## Os01g0964133 protein (Os01g0964133), Oryza sativa [Q94DL4]

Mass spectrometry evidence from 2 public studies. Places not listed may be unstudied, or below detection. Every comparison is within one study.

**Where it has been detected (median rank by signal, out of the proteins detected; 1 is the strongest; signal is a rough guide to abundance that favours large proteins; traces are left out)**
- leaf (Oryza sativa with Schizotetranychus oryzae) [rank 160 of 510 (1 study)]
- shoot (Oryza sativa with Rhizoctonia solani) [rank 2100 of 4300 (1 study)]
- shoot [rank 2300 of 4300 (1 study)]